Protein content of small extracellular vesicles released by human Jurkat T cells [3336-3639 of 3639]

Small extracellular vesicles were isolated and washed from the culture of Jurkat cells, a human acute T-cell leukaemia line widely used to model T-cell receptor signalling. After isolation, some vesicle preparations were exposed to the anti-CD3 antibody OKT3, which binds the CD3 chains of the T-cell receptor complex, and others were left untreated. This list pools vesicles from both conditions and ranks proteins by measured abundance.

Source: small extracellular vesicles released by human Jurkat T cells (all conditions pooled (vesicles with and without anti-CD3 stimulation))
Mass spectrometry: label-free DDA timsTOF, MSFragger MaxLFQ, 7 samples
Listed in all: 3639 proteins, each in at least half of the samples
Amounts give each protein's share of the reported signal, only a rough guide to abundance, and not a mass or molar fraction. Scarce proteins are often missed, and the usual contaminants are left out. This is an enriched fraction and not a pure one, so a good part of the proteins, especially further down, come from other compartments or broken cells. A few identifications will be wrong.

3336. GNB4	14 ppm, seen in 6 of 7
3337. WTAP	14 ppm, known location: nucleus and nucleoplasm
3338. OGT	14 ppm, known location: nucleus and cytoplasm
3339. CENPQ	14 ppm, seen in 5 of 7, known location: nucleus and chromosome
3340. CCDC25	13 ppm, known location: cell membrane and endomembrane system
3341. MGAT2	13 ppm, known location: Golgi
3342. ARFRP1	13 ppm, known location: Golgi
3343. BIRC6	13 ppm, known location: Golgi and endosome
3344. LIMA1	13 ppm, known location: cytoplasm and cell junction
3345. TP53BP1	13 ppm, known location: nucleus and chromosome
3346. UFSP2	13 ppm, known location: endoplasmic reticulum and cytoplasm
3347. ARHGAP25	13 ppm
3348. KRR1	13 ppm, known location: nucleus and nucleolus
3349. DCUN1D3	13 ppm, known location: cell membrane and cytoplasm
3350. WDR47	13 ppm, known location: cytoplasm and cytoskeleton
3351. SETD7	13 ppm, known location: nucleus and chromosome
3352. NHERF2	13 ppm, known location: endomembrane system and nucleus
3353. ULK3	13 ppm, known location: cytoplasm
3354. PI16	13 ppm, known location: secreted
3355. KIRREL2	13 ppm, known location: cell membrane
3356. ELP6	13 ppm, known location: cytoplasm and nucleus
3357. CDC123	13 ppm, known location: cytoplasm
3358. ATP9B	13 ppm, known location: Golgi
3359. PIP4K2C	13 ppm, known location: endoplasmic reticulum and cytoplasm
3360. PPIG	13 ppm, seen in 5 of 7, known location: nucleus
3361. VPS8	13 ppm, known location: early endosome
3362. APOBEC3D	13 ppm, known location: cytoplasm and p-body
3363. CTU1	13 ppm, known location: cytoplasm
3364. ZC3H7A	13 ppm, known location: nucleus
3365. TRAF2	13 ppm, known location: cytoplasm
3366. NCAPD3	13 ppm, known location: nucleus
3367. NOC3L	13 ppm, known location: nucleus and nucleolus
3368. SCRN1	13 ppm, known location: cytoplasm
3369. ARFGAP1	13 ppm, known location: cytoplasm and Golgi
3370. HAUS1	13 ppm, known location: cytoplasm and cytoskeleton
3371. FSD1	13 ppm, known location: cytoplasm and cytoskeleton
3372. NMI	13 ppm, known location: cytoplasm and nucleus
3373. HDDC2	13 ppm
3374. EIF4G3	13 ppm, seen in 6 of 7
3375. CDAN1	13 ppm, known location: cytoplasm and nucleus
3376. SEPTIN3	13 ppm, known location: cytoplasm and cytoskeleton
3377. SCARB1	13 ppm, seen in 6 of 7, known location: cell membrane and membrane
3378. TNFRSF10B	13 ppm, known location: membrane
3379. STRIP1	13 ppm, known location: cytoplasm
3380. INTS10	13 ppm, known location: nucleus
3381. PDCD2L	13 ppm
3382. TBC1D17	13 ppm, known location: cytoplasmic vesicle and autophagosome
3383. GALNT1	13 ppm, known location: Golgi and secreted
3384. VLDLR	13 ppm, known location: cell membrane and membrane
3385. DECR1	13 ppm, known location: mitochondrion
3386. SLC35F6	13 ppm, known location: mitochondrion and lysosome
3387. KCTD6	13 ppm, known location: cytoplasm and myofibril
3388. GMFB	13 ppm
3389. DNTT	13 ppm, known location: nucleus
3390. ATXN2	12 ppm, known location: cytoplasm
3391. PPCS	12 ppm
3392. ANKRD50	12 ppm, known location: endosome
3393. HSD17B4	12 ppm, known location: peroxisome
3394. KAT7	12 ppm, known location: nucleus and chromosome
3395. ITGB7	12 ppm, known location: cell membrane
3396. WDR20	12 ppm, known location: cytoplasm and nucleus
3397. LPP	12 ppm, known location: nucleus and cytoplasm
3398. TSC2	12 ppm, known location: lysosome and cytoplasm
3399. FMOD	12 ppm, known location: secreted and extracellular space
3400. RABL3	12 ppm, seen in 4 of 7
3401. YTHDF2	12 ppm, known location: cytoplasm and cytosol
3402. EPM2AIP1	12 ppm, known location: endoplasmic reticulum
3403. SACS	12 ppm, known location: cytoplasm
3404. BLK	12 ppm, known location: cell membrane
3405. BRAT1	12 ppm, known location: nucleus and cytoplasm
3406. TMEM185B	12 ppm, seen in 6 of 7, known location: membrane
3407. IGBP1	12 ppm, known location: cytoplasm
3408. ITFG1	12 ppm, known location: secreted and membrane
3409. CANX	12 ppm, known location: endoplasmic reticulum and mitochondrion
3410. ANKRD17	12 ppm, known location: cytoplasm and nucleus
3411. IRF3	12 ppm, known location: cytoplasm and nucleus
3412. FTSJ1	12 ppm, known location: cytoplasm and nucleus
3413. UHRF1	12 ppm, known location: nucleus
3414. TCP11L1	12 ppm
3415. VPS41	12 ppm, known location: endosome membrane and late endosome membrane
3416. CAPNS1	12 ppm, known location: cytoplasm and cell membrane
3417. MADD	12 ppm, seen in 5 of 7, known location: cell membrane and cytoplasm
3418. RAD23A	12 ppm, seen in 6 of 7, known location: nucleus
3419. STX1B	12 ppm, known location: membrane and nucleus
3420. EXT1	12 ppm, known location: Golgi and endoplasmic reticulum
3421. XPA	12 ppm, known location: nucleus
3422. PLXNB1	12 ppm, known location: cell membrane and secreted
3423. GNA12	12 ppm, known location: cell membrane and lateral cell membrane
3424. DHX57	12 ppm
3425. CDC20	12 ppm, known location: cytoplasm and cytoskeleton
3426. UVRAG	12 ppm, known location: late endosome and lysosome
3427. CCDC124	11 ppm, known location: cytoplasm and cytoskeleton
3428. PRKAR2B	11 ppm, seen in 6 of 7, known location: cytoplasm and cell membrane
3429. TEX30	11 ppm
3430. MTM1	11 ppm, known location: cytoplasm and cell membrane
3431. MRC2	11 ppm, known location: membrane
3432. CCNYL1	11 ppm, known location: cell membrane
3433. LZTS1	11 ppm, known location: cytoplasm and cell membrane
3434. DCP1A	11 ppm, known location: cytoplasm and p-body
3435. CLSTN1	11 ppm, known location: postsynaptic cell membrane and endoplasmic reticulum
3436. PCOLCE2	11 ppm, known location: secreted
3437. EPS15L1	11 ppm, known location: cell membrane and nucleus
3438. COMMD9	11 ppm, known location: nucleus and cytoplasmic vesicle
3439. NSUN5	11 ppm, known location: nucleus and nucleolus
3440. GMIP	11 ppm
3441. SIGIRR	11 ppm, known location: membrane
3442. UTP20	11 ppm, known location: nucleus and nucleolus
3443. WDR75	11 ppm, known location: nucleus and nucleolus
3444. TMPO	11 ppm, known location: nucleus and chromosome
3445. TRAF3IP3	11 ppm, seen in 6 of 7, known location: cell membrane and Golgi
3446. SCAF1	11 ppm, known location: nucleus
3447. ZNG1F	11 ppm, known location: nucleus
3448. KIF4A	11 ppm, known location: nucleus and cytoplasm
3449. PLS3	11 ppm, seen in 6 of 7, known location: cytoplasm
3450. ABCC4	11 ppm, known location: basolateral cell membrane and apical cell membrane
3451. TLK2	11 ppm, known location: nucleus and nucleoplasm
3452. SLC12A4	11 ppm, seen in 4 of 7, known location: cell membrane
3453. MZT2B	11 ppm, known location: cytoplasm and cytoskeleton
3454. ACSS1	11 ppm, known location: mitochondrion
3455. ENPP4	11 ppm, known location: cell membrane
3456. AKAP11	11 ppm, known location: cytoplasm and cytoskeleton
3457. FBXO6	11 ppm, known location: cytoplasm
3458. HAUS2	11 ppm, known location: cytoplasm and cytoskeleton
3459. SART1	11 ppm, known location: nucleus
3460. FARP2	11 ppm
3461. TCAF1	10 ppm, known location: cell membrane
3462. TLE1	10 ppm, known location: nucleus
3463. ECD	10 ppm, known location: cytoplasm and nucleus
3464. NDOR1	10 ppm, known location: cytoplasm and perinuclear region
3465. PARP10	10 ppm, known location: nucleus and nucleolus
3466. NFKB2	10 ppm, known location: nucleus and cytoplasm
3467. NFKBIB	10 ppm, known location: cytoplasm and nucleus
3468. NIF3L1	10 ppm, known location: cytoplasm and nucleus
3469. UBE2L6	10 ppm
3470. LDAH	10 ppm, known location: lipid droplet and endoplasmic reticulum
3471. NTN1	10 ppm, known location: secreted and cytoplasm
3472. WDR37	10 ppm, known location: cytoplasm and nucleus
3473. DNAJC21	10 ppm, known location: cytoplasm and nucleus
3474. WASF3	10 ppm, known location: cytoplasm and cytoskeleton
3475. SMAD4	10 ppm, known location: cytoplasm and nucleus
3476. GFOD2	10 ppm, known location: secreted and extracellular space
3477. GDPGP1	10 ppm, known location: cytoplasm
3478. ZNF687	10 ppm, known location: cytoplasm and nucleus
3479. GSTCD	10 ppm, known location: cytoplasm
3480. AP1S2	10 ppm, seen in 5 of 7, known location: Golgi and cytoplasmic vesicle membrane
3481. STARD4	10 ppm
3482. ABHD13	9.9 ppm, known location: membrane
3483. KEAP1	9.9 ppm, known location: cytoplasm and nucleus
3484. RSRC2	9.9 ppm
3485. B3GAT3	9.9 ppm, known location: Golgi
3486. ANLN	9.9 ppm, known location: nucleus and cytoplasm
3487. SPAG9	9.8 ppm, known location: cytoplasm and perinuclear region
3488. DPH1	9.8 ppm, known location: nucleus and cytoplasm
3489. STAG1	9.8 ppm, known location: nucleus and chromosome
3490. PHKA1	9.8 ppm, known location: cell membrane
3491. RNGTT	9.7 ppm, known location: nucleus
3492. ELOA	9.7 ppm, known location: nucleus
3493. WDR7	9.7 ppm
3494. HACE1	9.5 ppm, known location: Golgi and cytoplasm
3495. DDX54	9.5 ppm, seen in 5 of 7, known location: nucleus and nucleolus
3496. HNRNPH2	9.5 ppm, known location: nucleus and nucleoplasm
3497. RHOU	9.4 ppm, known location: cell membrane and Golgi
3498. TRAPPC2	9.4 ppm, known location: cytoplasm and perinuclear region
3499. EIF4B	9.4 ppm
3500. UBA7	9.3 ppm, known location: cytoplasm and nucleus
3501. MAN2A2	9.3 ppm, seen in 4 of 7, known location: Golgi
3502. GZMM	9.2 ppm, known location: secreted and cytoplasmic granule
3503. CAND2	9.2 ppm, known location: nucleus
3504. ZNF511	9.2 ppm, known location: nucleus
3505. REL	9.1 ppm, known location: nucleus
3506. PPIP5K2	9.1 ppm, known location: cytoplasm and cytosol
3507. AKAP13	9.1 ppm, known location: cytoplasm and cytosol
3508. BTF3L4	9 ppm
3509. ARID1B	9 ppm, known location: nucleus
3510. SURF4	9 ppm, known location: endoplasmic reticulum and Golgi
3511. NEO1	9 ppm, known location: cell membrane
3512. ZYG11B	8.8 ppm, known location: cytoplasm
3513. HIRA	8.8 ppm, known location: nucleus and pml body
3514. AP3B2	8.8 ppm, known location: cytoplasmic vesicle and clathrin-coated vesicle membrane
3515. ZNF622	8.8 ppm, seen in 5 of 7, known location: cytoplasm and nucleus
3516. DDX59	8.7 ppm, known location: cytoplasm and nucleus
3517. SDHA	8.7 ppm, known location: mitochondrion
3518. NUP153	8.7 ppm, known location: nucleus and nuclear pore complex
3519. FZD1	8.7 ppm, known location: cell membrane
3520. DHCR7	8.7 ppm, known location: endoplasmic reticulum
3521. FBXO42	8.7 ppm
3522. MED31	8.6 ppm, known location: nucleus
3523. OBI1	8.5 ppm, known location: chromosome
3524. ISY1	8.5 ppm, known location: nucleus
3525. OTUD4	8.4 ppm, known location: cytoplasm and nucleus
3526. NOL10	8.4 ppm, known location: nucleus and nucleolus
3527. LIG4	8.4 ppm, known location: nucleus
3528. RANBP6	8.3 ppm, known location: cytoplasm and nucleus
3529. VANGL2	8.2 ppm, known location: cell membrane
3530. ECT2	8.2 ppm, known location: nucleus and cytoplasm
3531. STX18	8.1 ppm, known location: endoplasmic reticulum and Golgi
3532. ECM1	8.1 ppm, seen in 5 of 7, known location: secreted and extracellular space
3533. AP1G2	8.1 ppm, known location: Golgi and cytoplasmic vesicle membrane
3534. ARFGEF2	8 ppm, known location: cytoplasm and membrane
3535. CMTR2	8 ppm, known location: nucleus and cytoplasm
3536. CASTOR1	8 ppm, known location: cytoplasm and cytosol
3537. SPTBN2	8 ppm, known location: cytoplasm and cytoskeleton
3538. GPKOW	8 ppm, known location: nucleus
3539. TAF4	7.9 ppm, known location: nucleus
3540. P4HA1	7.9 ppm, known location: endoplasmic reticulum
3541. PUS1	7.9 ppm, known location: mitochondrion and nucleus
3542. AGRN	7.8 ppm, known location: secreted and extracellular space
3543. IVD	7.8 ppm, known location: mitochondrion
3544. ADIPOR1	7.7 ppm, seen in 4 of 7, known location: cell membrane
3545. MYL6B	7.7 ppm
3546. CHD3	7.7 ppm, known location: nucleus and pml body
3547. SMAD5	7.6 ppm, seen in 4 of 7, known location: cytoplasm and nucleus
3548. HERC5	7.6 ppm, known location: cytoplasm and perinuclear region
3549. AP5Z1	7.5 ppm, known location: cytoplasm and nucleus
3550. RANBP3	7.5 ppm, known location: cytoplasm and nucleus
3551. WAPL	7.4 ppm, known location: nucleus and chromosome
3552. CYB5R4	7.4 ppm, known location: endoplasmic reticulum
3553. SUPT3H	7.4 ppm, known location: nucleus
3554. TERF2IP	7.3 ppm, known location: nucleus and cytoplasm
3555. LDLRAD4	7.3 ppm, known location: early endosome membrane
3556. BLOC1S2	7.3 ppm, known location: cytoplasm and cytoskeleton
3557. CD99L2	7.3 ppm, known location: cell membrane and cell junction
3558. STAT2	7.3 ppm, known location: cytoplasm and nucleus
3559. PARP9	7.2 ppm, seen in 6 of 7, known location: cytoplasm and cytosol
3560. F2R	7.1 ppm, known location: cell membrane
3561. LMNB2	7.1 ppm, known location: nucleus
3562. KHNYN	7.1 ppm
3563. FKRP	7.1 ppm, known location: Golgi and secreted
3564. GGPS1	7 ppm, known location: cytoplasm and perinuclear region
3565. TRIT1	7 ppm, seen in 4 of 7, known location: mitochondrion and cytoplasm
3566. WAC	7 ppm, known location: nucleus
3567. CAMK2D	6.9 ppm, known location: cell membrane and sarcolemma
3568. OSBPL3	6.8 ppm, known location: endoplasmic reticulum and cytoplasm
3569. PRMT9	6.8 ppm, known location: cytoplasm
3570. TMEM87B	6.8 ppm, known location: Golgi
3571. PDXDC2P	6.8 ppm
3572. SPAG5	6.7 ppm, known location: cytoplasm and cytoskeleton
3573. DPH2	6.7 ppm, seen in 6 of 7
3574. ASMTL	6.7 ppm
3575. CORO2A	6.7 ppm, seen in 5 of 7
3576. NAT1	6.6 ppm, known location: cytoplasm
3577. PI4KB	6.6 ppm, seen in 4 of 7, known location: endomembrane system and mitochondrion
3578. SCP2	6.6 ppm, known location: peroxisome and cytoplasm
3579. SNTB1	6.5 ppm, known location: cell membrane and sarcolemma
3580. ZNFX1	6.4 ppm, known location: mitochondrion and cytoplasm
3581. ERP44	6.3 ppm, seen in 4 of 7, known location: endoplasmic reticulum
3582. DCAF4	6.3 ppm
3583. MTRR	6.3 ppm, known location: cytoplasm
3584. RAB3A	6.3 ppm, known location: cytoplasm and cytosol
3585. MYO1C	6.1 ppm, known location: cytoplasm and nucleus
3586. PRPF18	6.1 ppm, known location: nucleus
3587. CSNK1G3	6.1 ppm, seen in 4 of 7, known location: cytoplasm
3588. ARMC9	6.1 ppm, known location: cytoplasm and cytoskeleton
3589. BTN3A1	6.1 ppm, known location: cell membrane
3590. USP46	6 ppm, seen in 6 of 7, known location: cytoplasm
3591. PRKAG2	5.8 ppm
3592. TUBB8	5.8 ppm, seen in 6 of 7, known location: cytoplasm and cytoskeleton
3593. AGTPBP1	5.7 ppm, known location: cytoplasm and cytosol
3594. CPNE2	5.7 ppm, known location: cytoplasm and nucleus
3595. IFRD1	5.6 ppm
3596. IRF2BP1	5.6 ppm, known location: nucleus
3597. HMBS	5.6 ppm, known location: cytoplasm and cytosol
3598. WDR89	5.5 ppm
3599. NUB1	5.5 ppm, known location: nucleus
3600. RASSF2	5.5 ppm, seen in 6 of 7, known location: nucleus and cytoplasm
3601. RABEPK	5.5 ppm, known location: cytoplasm and endosome membrane
3602. RRP1	5.4 ppm, known location: nucleus and nucleolus
3603. HSP90AA4P	5.4 ppm, seen in 4 of 7, known location: cytoplasm
3604. CHD2	5.4 ppm, known location: nucleus
3605. AP5B1	5.4 ppm, seen in 6 of 7
3606. SCFD2	5.3 ppm
3607. TAF5L	5.3 ppm, seen in 6 of 7, known location: nucleus
3608. SUDS3	5.3 ppm, known location: nucleus
3609. TAOK2	5.3 ppm, known location: cytoplasmic vesicle membrane and cytoplasm
3610. RPRD1A	5.2 ppm, seen in 5 of 7, known location: nucleus
3611. EDRF1	5.2 ppm, known location: nucleus
3612. FBXO9	5.1 ppm, known location: cytoplasm
3613. CEP41	5.1 ppm, known location: cytoplasm and cytoskeleton
3614. RGS12	5 ppm, known location: nucleus and cytoplasm
3615. APTX	5 ppm, seen in 4 of 7, known location: nucleus and nucleoplasm
3616. PODXL	5 ppm, known location: apical cell membrane and cell projection
3617. ZG16B	4.8 ppm, seen in 6 of 7, known location: secreted and cytoplasm
3618. RPN1	4.7 ppm, seen in 4 of 7, known location: endoplasmic reticulum and melanosome
3619. NSMCE3	4.7 ppm, known location: cytoplasm and nucleus
3620. ZC3H18	4.6 ppm, seen in 5 of 7, known location: nucleus
3621. FKBP15	4.6 ppm, seen in 4 of 7, known location: cytoplasm and cell projection
3622. UAP1L1	4.5 ppm
3623. INF2	4.5 ppm, known location: cytoplasm and perinuclear region
3624. CCT6B	4.3 ppm, known location: cytoplasm
3625. KDELR2	4.1 ppm, seen in 6 of 7, known location: endoplasmic reticulum and Golgi
3626. FMNL2	4.1 ppm, seen in 6 of 7, known location: cytoplasm
3627. CLASP1	4 ppm, known location: cytoplasm and cytoskeleton
3628. ABHD17A	4 ppm, seen in 5 of 7, known location: cell membrane and endosome membrane
3629. NLRC3	4 ppm, seen in 6 of 7, known location: cytoplasm
3630. AKR7A3	3.6 ppm, seen in 6 of 7, known location: cytoplasm
3631. PANK2	3.4 ppm, seen in 5 of 7, known location: mitochondrion and nucleus
3632. ZNF800	3.4 ppm, seen in 5 of 7, known location: nucleus
3633. DENND4A	3.3 ppm, seen in 5 of 7, known location: nucleus
3634. RAB11FIP5	3 ppm, seen in 5 of 7, known location: cytoplasm and recycling endosome membrane
3635. HLA-E	2.8 ppm, seen in 6 of 7, known location: cell membrane and Golgi
3636. CST1	2.7 ppm, seen in 4 of 7, known location: secreted
3637. ZMYM3	2.2 ppm, seen in 4 of 7, known location: nucleus
3638. PIP5K1C	2 ppm, seen in 4 of 7, known location: cell membrane and endomembrane system
3639. RBM15	2 ppm, seen in 5 of 7, known location: nucleus and nucleoplasm